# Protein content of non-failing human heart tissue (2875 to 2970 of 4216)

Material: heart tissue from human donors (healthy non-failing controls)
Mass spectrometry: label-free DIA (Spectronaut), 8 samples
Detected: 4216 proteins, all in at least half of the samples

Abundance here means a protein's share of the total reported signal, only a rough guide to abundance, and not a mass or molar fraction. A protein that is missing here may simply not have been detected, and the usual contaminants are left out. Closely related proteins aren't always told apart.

{"Rank": 2875, "Gene": "OGFOD3", "Accession": "Q6PK18", "Name": "2-oxoglutarate and iron-dependent oxygenase domain-containing protein 3", "Amount (ppm)": 8.9, "Found in": "8/8"}
{"Rank": 2876, "Gene": "SLC6A2", "Accession": "P23975", "Name": "Sodium-dependent noradrenaline transporter", "Amount (ppm)": 8.9, "Found in": "8/8"}
{"Rank": 2877, "Gene": "HMBS", "Accession": "P08397", "Name": "Porphobilinogen deaminase", "Amount (ppm)": 8.9, "Found in": "8/8"}
{"Rank": 2878, "Gene": "PIGS", "Accession": "Q96S52", "Name": "GPI-anchor transamidase component PIGS", "Amount (ppm)": 8.9, "Found in": "8/8"}
{"Rank": 2879, "Gene": "MIB2", "Accession": "Q96AX9", "Name": "E3 ubiquitin-protein ligase MIB2", "Amount (ppm)": 8.9, "Found in": "8/8"}
{"Rank": 2880, "Gene": "AAMP", "Accession": "Q13685", "Name": "Angio-associated migratory cell protein", "Amount (ppm)": 8.8, "Found in": "8/8"}
{"Rank": 2881, "Gene": "FAM98B", "Accession": "Q52LJ0", "Name": "Protein FAM98B", "Amount (ppm)": 8.8, "Found in": "8/8"}
{"Rank": 2882, "Gene": "DMPK", "Accession": "Q09013", "Name": "Myotonin-protein kinase", "Amount (ppm)": 8.8, "Found in": "8/8"}
{"Rank": 2883, "Gene": "PHYH", "Accession": "O14832", "Name": "Phytanoyl-CoA dioxygenase, peroxisomal", "Amount (ppm)": 8.8, "Found in": "8/8"}
{"Rank": 2884, "Gene": "RAB3GAP1", "Accession": "Q15042", "Name": "Rab3 GTPase-activating protein catalytic subunit", "Amount (ppm)": 8.8, "Found in": "8/8"}
{"Rank": 2885, "Gene": "SRSF5", "Accession": "Q13243", "Name": "Serine/arginine-rich splicing factor 5", "Amount (ppm)": 8.8, "Found in": "8/8"}
{"Rank": 2886, "Gene": "EPB41", "Accession": "P11171", "Name": "Protein 4.1", "Amount (ppm)": 8.8, "Found in": "8/8"}
{"Rank": 2887, "Gene": "MLST8", "Accession": "Q9BVC4", "Name": "Target of rapamycin complex subunit LST8", "Amount (ppm)": 8.8, "Found in": "8/8"}
{"Rank": 2888, "Gene": "GNB4", "Accession": "Q9HAV0", "Name": "Guanine nucleotide-binding protein subunit beta-4", "Amount (ppm)": 8.8, "Found in": "8/8"}
{"Rank": 2889, "Gene": "AP3D1", "Accession": "O14617", "Name": "AP-3 complex subunit delta-1", "Amount (ppm)": 8.8, "Found in": "8/8"}
{"Rank": 2890, "Gene": "SUMO1P1/SUMO1", "Accession": "G2XKQ0", "Name": "Small ubiquitin-related modifier 5", "Amount (ppm)": 8.8, "Found in": "7/8"}
{"Rank": 2891, "Gene": "AKT1", "Accession": "P31749", "Name": "RAC-alpha serine/threonine-protein kinase", "Amount (ppm)": 8.8, "Found in": "8/8"}
{"Rank": 2892, "Gene": "LRRC39", "Accession": "Q96DD0", "Name": "Leucine-rich repeat-containing protein 39", "Amount (ppm)": 8.8, "Found in": "8/8"}
{"Rank": 2893, "Gene": "ARMC10", "Accession": "Q8N2F6", "Name": "Armadillo repeat-containing protein 10", "Amount (ppm)": 8.8, "Found in": "8/8"}
{"Rank": 2894, "Gene": "FAM210B", "Accession": "Q96KR6", "Name": "Protein FAM210B, mitochondrial", "Amount (ppm)": 8.7, "Found in": "8/8"}
{"Rank": 2895, "Gene": "ARRB1", "Accession": "P49407", "Name": "Beta-arrestin-1", "Amount (ppm)": 8.7, "Found in": "8/8"}
{"Rank": 2896, "Gene": "ALG9", "Accession": "Q9H6U8", "Name": "Alpha-1,2-mannosyltransferase ALG9", "Amount (ppm)": 8.7, "Found in": "8/8"}
{"Rank": 2897, "Gene": "SYNE2", "Accession": "Q8WXH0", "Name": "Nesprin-2", "Amount (ppm)": 8.7, "Found in": "8/8"}
{"Rank": 2898, "Gene": "MTR", "Accession": "Q99707", "Name": "Methionine synthase", "Amount (ppm)": 8.7, "Found in": "8/8"}
{"Rank": 2899, "Gene": "TMEM9B", "Accession": "Q9NQ34", "Name": "Transmembrane protein 9B", "Amount (ppm)": 8.7, "Found in": "8/8"}
{"Rank": 2900, "Gene": "VKORC1L1", "Accession": "Q8N0U8", "Name": "Vitamin K epoxide reductase complex subunit 1-like protein 1", "Amount (ppm)": 8.7, "Found in": "8/8"}
{"Rank": 2901, "Gene": "EGLN1", "Accession": "Q9GZT9", "Name": "Egl nine homolog 1", "Amount (ppm)": 8.7, "Found in": "8/8"}
{"Rank": 2902, "Gene": "YME1L1", "Accession": "Q96TA2", "Name": "ATP-dependent zinc metalloprotease YME1L1", "Amount (ppm)": 8.7, "Found in": "8/8"}
{"Rank": 2903, "Gene": "IGLV1-40", "Accession": "P01703", "Name": "Immunoglobulin lambda variable 1-40", "Amount (ppm)": 8.7, "Found in": "8/8"}
{"Rank": 2904, "Gene": "TOR1AIP2", "Accession": "Q8NFQ8", "Name": "Torsin-1A-interacting protein 2", "Amount (ppm)": 8.7, "Found in": "8/8"}
{"Rank": 2905, "Gene": "RBPMS2", "Accession": "Q6ZRY4", "Name": "RNA-binding protein with multiple splicing 2", "Amount (ppm)": 8.7, "Found in": "8/8"}
{"Rank": 2906, "Gene": "CCDC124", "Accession": "Q96CT7", "Name": "Coiled-coil domain-containing protein 124", "Amount (ppm)": 8.7, "Found in": "8/8"}
{"Rank": 2907, "Gene": "SNAPC4", "Accession": "Q5SXM2", "Name": "snRNA-activating protein complex subunit 4", "Amount (ppm)": 8.7, "Found in": "7/8"}
{"Rank": 2908, "Gene": "NUDT14", "Accession": "O95848", "Name": "Uridine diphosphate glucose pyrophosphatase NUDT14", "Amount (ppm)": 8.7, "Found in": "8/8"}
{"Rank": 2909, "Gene": "ATP6V1D", "Accession": "Q9Y5K8", "Name": "V-type proton ATPase subunit D", "Amount (ppm)": 8.7, "Found in": "8/8"}
{"Rank": 2910, "Gene": "VPS13C", "Accession": "Q709C8", "Name": "Intermembrane lipid transfer protein VPS13C", "Amount (ppm)": 8.7, "Found in": "8/8"}
{"Rank": 2911, "Gene": "TWF1", "Accession": "Q12792", "Name": "Twinfilin-1", "Amount (ppm)": 8.7, "Found in": "7/8"}
{"Rank": 2912, "Gene": "LARP1", "Accession": "Q6PKG0", "Name": "La-related protein 1", "Amount (ppm)": 8.7, "Found in": "8/8"}
{"Rank": 2913, "Gene": "PTRH2", "Accession": "Q9Y3E5", "Name": "Peptidyl-tRNA hydrolase 2, mitochondrial", "Amount (ppm)": 8.7, "Found in": "8/8"}
{"Rank": 2914, "Gene": "APOM", "Accession": "O95445", "Name": "Apolipoprotein M", "Amount (ppm)": 8.6, "Found in": "7/8"}
{"Rank": 2915, "Gene": "TBC1D15", "Accession": "Q8TC07", "Name": "TBC1 domain family member 15", "Amount (ppm)": 8.6, "Found in": "8/8"}
{"Rank": 2916, "Gene": "VPS26C", "Accession": "O14972", "Name": "Vacuolar protein sorting-associated protein 26C", "Amount (ppm)": 8.6, "Found in": "8/8"}
{"Rank": 2917, "Gene": "AKR1C2", "Accession": "P52895", "Name": "Aldo-keto reductase family 1 member C2", "Amount (ppm)": 8.6, "Found in": "8/8"}
{"Rank": 2918, "Gene": "CTSF", "Accession": "Q9UBX1", "Name": "Cathepsin F", "Amount (ppm)": 8.6, "Found in": "8/8"}
{"Rank": 2919, "Gene": "STEAP3", "Accession": "Q658P3", "Name": "Metalloreductase STEAP3", "Amount (ppm)": 8.6, "Found in": "8/8"}
{"Rank": 2920, "Gene": "CBX3", "Accession": "Q13185", "Name": "Chromobox protein homolog 3", "Amount (ppm)": 8.6, "Found in": "8/8"}
{"Rank": 2921, "Gene": "ITM2B", "Accession": "Q9Y287", "Name": "Integral membrane protein 2B", "Amount (ppm)": 8.6, "Found in": "8/8"}
{"Rank": 2922, "Gene": "CSK", "Accession": "P41240", "Name": "Tyrosine-protein kinase CSK", "Amount (ppm)": 8.6, "Found in": "8/8"}
{"Rank": 2923, "Gene": "SLC27A4", "Accession": "Q6P1M0", "Name": "Long-chain fatty acid transport protein 4", "Amount (ppm)": 8.6, "Found in": "8/8"}
{"Rank": 2924, "Gene": "EPM2AIP1", "Accession": "Q7L775", "Name": "EPM2A-interacting protein 1", "Amount (ppm)": 8.6, "Found in": "8/8"}
{"Rank": 2925, "Gene": "SNRNP40", "Accession": "Q96DI7", "Name": "U5 small nuclear ribonucleoprotein 40 kDa protein", "Amount (ppm)": 8.6, "Found in": "8/8"}
{"Rank": 2926, "Gene": "LIPE", "Accession": "Q05469", "Name": "Hormone-sensitive lipase", "Amount (ppm)": 8.6, "Found in": "7/8"}
{"Rank": 2927, "Gene": "EXOC2", "Accession": "Q96KP1", "Name": "Exocyst complex component 2", "Amount (ppm)": 8.6, "Found in": "8/8"}
{"Rank": 2928, "Gene": "FNTA", "Accession": "P49354", "Name": "Protein farnesyltransferase/geranylgeranyltransferase type-1 subunit alpha", "Amount (ppm)": 8.6, "Found in": "8/8"}
{"Rank": 2929, "Gene": "AP1G1", "Accession": "O43747", "Name": "AP-1 complex subunit gamma-1", "Amount (ppm)": 8.6, "Found in": "8/8"}
{"Rank": 2930, "Gene": "ILKAP", "Accession": "Q9H0C8", "Name": "Integrin-linked kinase-associated serine/threonine phosphatase 2C", "Amount (ppm)": 8.6, "Found in": "8/8"}
{"Rank": 2931, "Gene": "PIP5K1A", "Accession": "Q99755", "Name": "Phosphatidylinositol 4-phosphate 5-kinase type-1 alpha", "Amount (ppm)": 8.6, "Found in": "8/8"}
{"Rank": 2932, "Gene": "LMNB1", "Accession": "P20700", "Name": "Lamin-B1", "Amount (ppm)": 8.5, "Found in": "8/8"}
{"Rank": 2933, "Gene": "COL8A2", "Accession": "P25067", "Name": "Collagen alpha-2(VIII) chain", "Amount (ppm)": 8.5, "Found in": "7/8"}
{"Rank": 2934, "Gene": "ACTR10", "Accession": "Q9NZ32", "Name": "Actin-related protein 10", "Amount (ppm)": 8.5, "Found in": "8/8"}
{"Rank": 2935, "Gene": "SELENOT", "Accession": "P62341", "Name": "Thioredoxin reductase-like selenoprotein T", "Amount (ppm)": 8.5, "Found in": "8/8"}
{"Rank": 2936, "Gene": "EFHD2", "Accession": "Q96C19", "Name": "EF-hand domain-containing protein D2", "Amount (ppm)": 8.5, "Found in": "8/8"}
{"Rank": 2937, "Gene": "RABGAP1", "Accession": "Q9Y3P9", "Name": "Rab GTPase-activating protein 1", "Amount (ppm)": 8.5, "Found in": "8/8"}
{"Rank": 2938, "Gene": "TIMM8A", "Accession": "O60220", "Name": "Mitochondrial import inner membrane translocase subunit Tim8 A", "Amount (ppm)": 8.5, "Found in": "8/8"}
{"Rank": 2939, "Gene": "TIMM10", "Accession": "P62072", "Name": "Mitochondrial import inner membrane translocase subunit Tim10", "Amount (ppm)": 8.5, "Found in": "8/8"}
{"Rank": 2940, "Gene": "FRMD5", "Accession": "Q7Z6J6", "Name": "FERM domain-containing protein 5", "Amount (ppm)": 8.5, "Found in": "8/8"}
{"Rank": 2941, "Gene": "RBKS", "Accession": "Q9H477", "Name": "Ribokinase", "Amount (ppm)": 8.5, "Found in": "8/8"}
{"Rank": 2942, "Gene": "JMJD7", "Accession": "P0C870", "Name": "Bifunctional peptidase and (3S)-lysyl hydroxylase JMJD7", "Amount (ppm)": 8.5, "Found in": "8/8"}
{"Rank": 2943, "Gene": "CLCN7", "Accession": "P51798", "Name": "H(+)/Cl(-) exchange transporter 7", "Amount (ppm)": 8.5, "Found in": "8/8"}
{"Rank": 2944, "Gene": "LPCAT2", "Accession": "Q7L5N7", "Name": "Lysophosphatidylcholine acyltransferase 2", "Amount (ppm)": 8.5, "Found in": "8/8"}
{"Rank": 2945, "Gene": "NENF", "Accession": "Q9UMX5", "Name": "Neudesin", "Amount (ppm)": 8.4, "Found in": "8/8"}
{"Rank": 2946, "Gene": "AKAP13", "Accession": "Q12802", "Name": "A-kinase anchor protein 13", "Amount (ppm)": 8.4, "Found in": "8/8"}
{"Rank": 2947, "Gene": "ARMT1", "Accession": "Q9H993", "Name": "Damage-control phosphatase ARMT1", "Amount (ppm)": 8.4, "Found in": "8/8"}
{"Rank": 2948, "Gene": "SERPINE2", "Accession": "P07093", "Name": "Glia-derived nexin", "Amount (ppm)": 8.4, "Found in": "8/8"}
{"Rank": 2949, "Gene": "SLC12A4", "Accession": "Q9UP95", "Name": "Solute carrier family 12 member 4", "Amount (ppm)": 8.4, "Found in": "8/8"}
{"Rank": 2950, "Gene": "DCTN6", "Accession": "O00399", "Name": "Dynactin subunit 6", "Amount (ppm)": 8.4, "Found in": "8/8"}
{"Rank": 2951, "Gene": "FLAD1", "Accession": "Q8NFF5", "Name": "FAD synthase", "Amount (ppm)": 8.4, "Found in": "8/8"}
{"Rank": 2952, "Gene": "VKORC1", "Accession": "Q9BQB6", "Name": "Vitamin K epoxide reductase complex subunit 1", "Amount (ppm)": 8.4, "Found in": "8/8"}
{"Rank": 2953, "Gene": "PPP3CC", "Accession": "P48454", "Name": "Serine/threonine-protein phosphatase 2B catalytic subunit gamma isoform", "Amount (ppm)": 8.4, "Found in": "8/8"}
{"Rank": 2954, "Gene": "EGFLAM", "Accession": "Q63HQ2", "Name": "Pikachurin", "Amount (ppm)": 8.4, "Found in": "8/8"}
{"Rank": 2955, "Gene": "ANGPTL2", "Accession": "Q9UKU9", "Name": "Angiopoietin-related protein 2", "Amount (ppm)": 8.4, "Found in": "8/8"}
{"Rank": 2956, "Gene": "PTPN1", "Accession": "P18031", "Name": "Tyrosine-protein phosphatase non-receptor type 1", "Amount (ppm)": 8.4, "Found in": "8/8"}
{"Rank": 2957, "Gene": "DENND10P1/DENND10", "Accession": "Q6NSW5", "Name": "Putative DENN domain-containing protein 10 B", "Amount (ppm)": 8.4, "Found in": "8/8"}
{"Rank": 2958, "Gene": "LRRC57", "Accession": "Q8N9N7", "Name": "Leucine-rich repeat-containing protein 57", "Amount (ppm)": 8.4, "Found in": "8/8"}
{"Rank": 2959, "Gene": "MRPL30", "Accession": "Q8TCC3", "Name": "Large ribosomal subunit protein uL30m", "Amount (ppm)": 8.3, "Found in": "8/8"}
{"Rank": 2960, "Gene": "UGDH", "Accession": "O60701", "Name": "UDP-glucose 6-dehydrogenase", "Amount (ppm)": 8.3, "Found in": "8/8"}
{"Rank": 2961, "Gene": "BTN2A1", "Accession": "Q7KYR7", "Name": "Butyrophilin subfamily 2 member A1", "Amount (ppm)": 8.3, "Found in": "8/8"}
{"Rank": 2962, "Gene": "ALPK3", "Accession": "Q96L96", "Name": "Alpha-protein kinase 3", "Amount (ppm)": 8.3, "Found in": "8/8"}
{"Rank": 2963, "Gene": "AKR1C3", "Accession": "P42330", "Name": "Aldo-keto reductase family 1 member C3", "Amount (ppm)": 8.3, "Found in": "8/8"}
{"Rank": 2964, "Gene": "AGFG1", "Accession": "P52594", "Name": "Arf-GAP domain and FG repeat-containing protein 1", "Amount (ppm)": 8.3, "Found in": "8/8"}
{"Rank": 2965, "Gene": "NUMB", "Accession": "P49757", "Name": "Protein numb homolog", "Amount (ppm)": 8.3, "Found in": "8/8"}
{"Rank": 2966, "Gene": "TATDN1", "Accession": "Q6P1N9", "Name": "Deoxyribonuclease TATDN1", "Amount (ppm)": 8.3, "Found in": "8/8"}
{"Rank": 2967, "Gene": "ALDH16A1", "Accession": "Q8IZ83", "Name": "Aldehyde dehydrogenase family 16 member A1", "Amount (ppm)": 8.3, "Found in": "7/8"}
{"Rank": 2968, "Gene": "FAM114A2", "Accession": "Q9NRY5", "Name": "Protein FAM114A2", "Amount (ppm)": 8.3, "Found in": "8/8"}
{"Rank": 2969, "Gene": "HK2", "Accession": "P52789", "Name": "Hexokinase-2", "Amount (ppm)": 8.3, "Found in": "8/8"}
{"Rank": 2970, "Gene": "ALG11", "Accession": "Q2TAA5", "Name": "GDP-Man:Man(3)GlcNAc(2)-PP-Dol alpha-1,2-mannosyltransferase", "Amount (ppm)": 8.3, "Found in": "8/8"}